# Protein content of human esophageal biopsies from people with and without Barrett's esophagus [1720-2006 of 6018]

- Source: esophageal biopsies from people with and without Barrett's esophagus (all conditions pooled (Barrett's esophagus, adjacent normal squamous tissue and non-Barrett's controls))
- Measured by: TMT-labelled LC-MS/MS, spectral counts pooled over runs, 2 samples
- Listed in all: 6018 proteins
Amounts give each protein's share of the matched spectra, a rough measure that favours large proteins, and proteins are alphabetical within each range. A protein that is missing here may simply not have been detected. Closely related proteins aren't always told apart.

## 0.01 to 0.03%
Acetoacetyl-CoA synthetase (AACS); Golgi resident protein GCP60 (ACBD3); Acyl-coenzyme A thioesterase 1 (ACOT1); Acyl-coenzyme A thioesterase 9, mitochondrial (ACOT9); Low molecular weight phosphotyrosine protein phosphatase (ACP1); Prostatic acid phosphatase (ACP3); Disintegrin and metalloproteinase domain-containing protein 10 (ADAM10); Acireductone dioxygenase (ADI1); Protein argonaute-1 (AGO1); Angiotensinogen (AGT); Allograft inflammatory factor 1-like (AIF1L); Aminoacyl tRNA synthase complex-interacting multifunctional protein 2 (AIMP2); A-kinase anchor protein 9 (AKAP9).
CD166 antigen (ALCAM); Succinate-semialdehyde dehydrogenase, mitochondrial (ALDH5A1); Ankyrin-1 (ANK1); Ankyrin repeat and KH domain-containing protein 1 (ANKHD1); Apolipoprotein C-II (APOC2); Apolipoprotein E (APOE); Rho guanine nucleotide exchange factor 1 (ARHGEF1); Rho guanine nucleotide exchange factor 5 (ARHGEF5); PRA1 family protein 3 (ARL6IP5); Actin-related protein 2/3 complex subunit 5-like protein (ARPC5L); Sarcoplasmic/endoplasmic reticulum calcium ATPase 3 (ATP2A3); Plasma membrane calcium-transporting ATPase 4 (ATP2B4); V-type proton ATPase subunit D (ATP6V1D).
V-type proton ATPase subunit G 1 (ATP6V1G1); Protein BRICK1 (BRK1); Calmodulin-like protein 5 (CALML5); Calcium-regulated heat-stable protein 1 (CARHSP1); F-actin-uncapping protein LRRC16A (CARMIL1); Peripheral plasma membrane protein CASK (CASK); Caspase-1 (CASP1); Caspase-3 (CASP3); Coiled-coil and C2 domain-containing protein 1A (CC2D1A); Scavenger receptor cysteine-rich type 1 protein M130 (CD163); Leukocyte surface antigen CD47 (CD47); Serine/threonine-protein kinase MRCK gamma (CDC42BPG); Cell division cycle 5-like protein (CDC5L).
Protein CDV3 homolog (CDV3); Cell adhesion molecule CEACAM5 (CEACAM5); Charged multivesicular body protein 2b (CHMP2B); Cysteine and histidine-rich domain-containing protein 1 (CHORDC1); CDGSH iron-sulfur domain-containing protein 1 (CISD1); Creatine kinase S-type, mitochondrial (CKMT2); Cytochrome c oxidase assembly factor 3 homolog, mitochondrial (COA3); Conserved oligomeric Golgi complex subunit 1 (COG1); COP9 signalosome complex subunit 6 (COPS6); Cytochrome c oxidase subunit 6A1, mitochondrial (COX6A1); Cytochrome c oxidase subunit 7A2-like, mitochondrial (COX7A2L); Cleavage and polyadenylation specificity factor subunit 7 (CPSF7); Casein kinase II subunit alpha' (CSNK2A2).
CTP synthase 1 (CTPS1); Cullin-1 (CUL1); Cullin-4A (CUL4A); Disheveled-associated activator of morphogenesis 1 (DAAM1); DAZ-associated protein 1 (DAZAP1); Dynactin subunit 3 (DCTN3); ATP-dependent RNA helicase DHX29 (DHX29); Dystrophin (DMD); DmX-like protein 1 (DMXL1); DnaJ homolog subfamily A member 1 (DNAJA1); DnaJ homolog subfamily C member 8 (DNAJC8); Protein DOP1B (DOP1B); Dipeptidyl peptidase 2 (DPP7).
Dihydropyrimidine dehydrogenase [NADP(+)] (DPYD); Thymidylate kinase (DTYMK); Cytoplasmic dynein 1 light intermediate chain 1 (DYNC1LI1); Ethylmalonyl-CoA decarboxylase (ECHDC1); Enhancer of mRNA-decapping protein 4 (EDC4); Eukaryotic translation elongation factor 1 epsilon-1 (EEF1E1); EGF-containing fibulin-like extracellular matrix protein 1 (EFEMP1); Eukaryotic translation initiation factor 1 (EIF1); Translation initiation factor eIF2B subunit alpha (EIF2B1); Eukaryotic translation initiation factor 3 subunit J (EIF3J); Elongator complex protein 1 (ELP1); Ephrin type-A receptor 1 (EPHA1); Eosinophil peroxidase (EPX).
Endoplasmic reticulum-Golgi intermediate compartment protein 1 (ERGIC1); Extended synaptotagmin-2 (ESYT2); Exocyst complex component 7 (EXOC7); Protein FAM3C (FAM3C); Protein FAM83B (FAM83B); Phenylalanine--tRNA ligase alpha subunit (FARSA); Fermitin family homolog 3 (FERMT3); Tissue alpha-L-fucosidase (FUCA1); RNA-binding protein FXR1 (FXR1); Polypeptide N-acetylgalactosaminyltransferase 3 (GALNT3); GTPase-activating protein and VPS9 domain-containing protein 1 (GAPVD1); Guanylate-binding protein 1 (GBP1); GRB10-interacting GYF protein 2 (GIGYF2).
GMP reductase 2 (GMPR2); Guanine nucleotide-binding protein G(I)/G(S)/G(O) subunit gamma-12 (GNG12); Golgin subfamily A member 3 (GOLGA3); Glypican-1 (GPC1); Glutathione peroxidase 3 (GPX3); GRIP1-associated protein 1 (GRIPAP1); Maleylacetoacetate isomerase (GSTZ1); Histone H1.10 (H1-10); Histone H1.3 (H1-3); Histone H2A type 1-B/E (H2AC4); Hematopoietic lineage cell-specific protein (HCLS1); Histone deacetylase 1 (HDAC1); HLA class I histocompatibility antigen, C alpha chain (HLA-C).
Signal peptide peptidase (HM13); Hippocalcin-like protein 1 (HPCAL1); Protein HTATIP2 (HTATIP2); Immunoglobulin heavy constant gamma 3 (IGHG3); Interferon regulatory factor 6 (IRF6); Isochorismatase domain-containing protein 1 (ISOC1); Integrin alpha-2 (ITGA2); Inositol 1,4,5-trisphosphate-gated calcium channel ITPR3 (ITPR3); KN motif and ankyrin repeat domain-containing protein 2 (KANK2); BTB/POZ domain-containing protein KCTD12 (KCTD12); Uncharacterized protein KIAA1671 (KIAA1671); Kinesin-like protein KIF21A (KIF21A); Kallikrein-10 (KLK10).
Importin subunit alpha-3 (KPNA4); GTPase KRas (KRAS); Delta(14)-sterol reductase LBR (LBR); LEM domain-containing protein 2 (LEMD2); Protein lin-7 homolog C (LIN7C); U6 snRNA-associated Sm-like protein LSm4 (LSM4); Latent-transforming growth factor beta-binding protein 4 (LTBP4); Luc7-like protein 3 (LUC7L3); Core histone macro-H2A.2 (MACROH2A2); Mitogen-activated protein kinase 13 (MAPK13); NADP-dependent malic enzyme, mitochondrial (ME3); Methyl-CpG-binding protein 2 (MECP2); Methionine aminopeptidase 2 (METAP2).
Mitofusin-2 (MFN2); MICAL-like protein 1 (MICALL1); Malectin (MLEC); Methylmalonyl-CoA mutase, mitochondrial (MMUT); Mitochondrial pyruvate carrier 2 (MPC2); Large ribosomal subunit protein bL12m (MRPL12); Small ribosomal subunit protein mS22 (MRPS22); ATP synthase F(0) complex subunit 8 (MT-ATP8); Metallothionein-1X (MT1X); Metastasis-associated protein MTA2 (MTA2); Serine/threonine-protein kinase mTOR (MTOR); Exosome RNA helicase MTR4 (MTREX); Mucin-1 (MUC1).
Myb-binding protein 1A (MYBBP1A); c-Myc-binding protein (MYCBP); Unconventional myosin-Ie (MYO1E); Marginal zone B- and B1-cell-specific protein (MZB1); N-alpha-acetyltransferase 50 (NAA50); NAD kinase 2, mitochondrial (NADK2); Nucleosome assembly protein 1-like 1 (NAP1L1); Nucleosome assembly protein 1-like 4 (NAP1L4); ATP-dependent (S)-NAD(P)H-hydrate dehydratase (NAXD); NAD(P)H-hydrate epimerase (NAXE); SH2/SH3 adapter protein NCK1 (NCK1); Nuclear receptor coactivator 6 (NCOA6); NADH dehydrogenase [ubiquinone] 1 alpha subcomplex subunit 12 (NDUFA12).
NADH dehydrogenase [ubiquinone] 1 alpha subcomplex subunit 13 (NDUFA13); NADH dehydrogenase [ubiquinone] 1 alpha subcomplex subunit 6 (NDUFA6); NADH dehydrogenase [ubiquinone] 1 beta subcomplex subunit 6 (NDUFB6); NADH dehydrogenase [ubiquinone] iron-sulfur protein 5 (NDUFS5); Adaptin ear-binding coat-associated protein 2 (NECAP2); Glycylpeptide N-tetradecanoyltransferase 1 (NMT1); Nuclear protein localization protein 4 homolog (NPLOC4); 5'(3')-deoxyribonucleotidase, cytosolic type (NT5C); 5'-nucleotidase domain-containing protein 1 (NT5DC1); Nuclear pore complex protein Nup133 (NUP133); Nuclear pore complex protein Nup155 (NUP155); Nuclear pore complex protein Nup205 (NUP205); 2'-5'-oligoadenylate synthase 3 (OAS3).
Protein O-GlcNAcase (OGA); Oxysterol-binding protein-related protein 8 (OSBPL8); Osteoclast-stimulating factor 1 (OSTF1); Platelet-activating factor acetylhydrolase IB subunit alpha2 (PAFAH1B2); Partitioning defective 3 homolog (PARD3); Pericentriolar material 1 protein (PCM1); Programmed cell death protein 10 (PDCD10); Protein RRP5 homolog (PDCD11); Programmed cell death protein 5 (PDCD5); PDZ and LIM domain protein 3 (PDLIM3); Sister chromatid cohesion protein PDS5 homolog A (PDS5A); Sister chromatid cohesion protein PDS5 homolog B (PDS5B); Pyridoxal kinase (PDXK).
Phosphoribosylformylglycinamidine synthase (PFAS); Membrane-associated progesterone receptor component 1 (PGRMC1); Membrane-associated progesterone receptor component 2 (PGRMC2); GPI-anchor transamidase component PIGS (PIGS); Phosphatidylinositol 5-phosphate 4-kinase type-2 gamma (PIP4K2C); Plakophilin-2 (PKP2); Phospholipase A-2-activating protein (PLAA); Phospholipase D1 (PLD1); Pleckstrin homology domain-containing family A member 5 (PLEKHA5); Plastin-1 (PLS1); Mitochondrial-processing peptidase subunit beta (PMPCB); Peptidyl-prolyl cis-trans isomerase D (PPID); Peptidyl-prolyl cis-trans isomerase H (PPIH).
Peptidyl-prolyl cis-trans isomerase-like 1 (PPIL1); Protein phosphatase methylesterase 1 (PPME1); Protein phosphatase 3 catalytic subunit alpha (PPP3CA); Prolargin (PRELP); Bone marrow proteoglycan (PRG2); 5'-AMP-activated protein kinase catalytic subunit alpha-1 (PRKAA1); Protein PRRC2A (PRRC2A); Serine protease 27 (PRSS27); 26S proteasome non-ATPase regulatory subunit 4 (PSMD4); 26S proteasome non-ATPase regulatory subunit 9 (PSMD9); Tyrosine-protein phosphatase non-receptor type 6 (PTPN6); Receptor-type tyrosine-protein phosphatase F (PTPRF); Ras-related protein Rab-25 (RAB25).
Ras-related protein Rab-27A (RAB27A); Ras-related protein Rab-27B (RAB27B); Rab3 GTPase-activating protein catalytic subunit (RAB3GAP1); RNA-binding protein 3 (RBM3); ATP-dependent DNA helicase Q1 (RECQL); Small ribosomal subunit protein uS14 (RPS29); Ribonucleoside-diphosphate reductase large subunit (RRM1); Serine--tRNA ligase, mitochondrial (SARS2); U4/U6.U5 tri-snRNP-associated protein 1 (SART1); Protein transport protein Sec23A (SEC23A); Translocation protein SEC62 (SEC62); Septin-11 (SEPTIN11); Plasma protease C1 inhibitor (SERPING1).
Splicing factor 3A subunit 2 (SF3A2); Sideroflexin-1 (SFXN1); Endophilin-B1 (SH3GLB1); Electrogenic aspartate/glutamate antiporter SLC25A12, mitochondrial (SLC25A12); Solute carrier family 2, facilitated glucose transporter member 1 (SLC2A1); Smoothelin (SMTN); WD40 repeat-containing protein SMU1 (SMU1); Synaptosomal-associated protein 29 (SNAP29); U5 small nuclear ribonucleoprotein 40 kDa protein (SNRNP40); U1 small nuclear ribonucleoprotein A (SNRPA); Small nuclear ribonucleoprotein Sm D3 (SNRPD3); Beta-2-syntrophin (SNTB2); Sorting nexin-3 (SNX3).
Protein SON (SON); Sorbin and SH3 domain-containing protein 2 (SORBS2); SPATS2-like protein (SPATS2L); Serine palmitoyltransferase 2 (SPTLC2); SRSF protein kinase 1 (SRPK1); Serine/arginine-rich splicing factor 3 (SRSF3); Serine/arginine-rich splicing factor 6 (SRSF6); Serine/arginine-rich splicing factor 9 (SRSF9); Protein phosphatase Slingshot homolog 3 (SSH3); Translocon-associated protein subunit alpha (SSR1); Stomatin (STOM); Stomatin-like protein 2, mitochondrial (STOML2); Sulfotransferase 1A1 (SULT1A1).
Inactive C-alpha-formylglycine-generating enzyme 2 (SUMF2); Small ubiquitin-related modifier 2 (SUMO2); Synaptogyrin-2 (SYNGR2); TATA-binding protein-associated factor 2N (TAF15); TAR DNA-binding protein 43 (TARDBP); Transcription elongation factor A protein-like 3 (TCEAL3); Protein TFG (TFG); Transferrin receptor protein 1 (TFRC); Trans-Golgi network integral membrane protein 2 (TGOLN2); Tubulointerstitial nephritis antigen-like (TINAGL1); TIP41-like protein (TIPRL); Calcium load-activated calcium channel (TMCO1); Protein O-mannosyl-transferase TMTC3 (TMTC3).
Toll-interacting protein (TOLLIP); Target of Myb1 membrane trafficking protein (TOM1); Mitochondrial import receptor subunit TOM5 homolog (TOMM5); Tumor protein D53 (TPD52L1); Tripeptidyl-peptidase 1 (TPP1); Transformer-2 protein homolog beta (TRA2B); Thyroid receptor-interacting protein 11 (TRIP11); E3 ubiquitin-protein ligase TRIP12 (TRIP12); Tetratricopeptide repeat protein 22 (TTC22); Transthyretin (TTR); UDP-N-acetylhexosamine pyrophosphorylase (UAP1); SUMO-conjugating enzyme UBC9 (UBE2I); Ubiquitin-conjugating enzyme E2 K (UBE2K).
UBX domain-containing protein 4 (UBXN4); Ubiquitin carboxyl-terminal hydrolase isozyme L5 (UCHL5); Ubiquitin-fold modifier-conjugating enzyme 1 (UFC1); Uridine 5'-monophosphate synthase (UMPS); Cytochrome b-c1 complex subunit 6, mitochondrial (UQCRH); Versican core protein (VCAN); Intermembrane lipid transfer protein VPS13C (VPS13C); Actin-binding protein WASF2 (WASF2); WASH complex subunit 4 (WASHC4); WD repeat-containing protein 82 (WDR82); Exportin-7 (XPO7); Transcriptional coactivator YAP1 (YAP1); Synaptobrevin homolog YKT6 (YKT6).
CAAX prenyl protease 1 homolog (ZMPSTE24).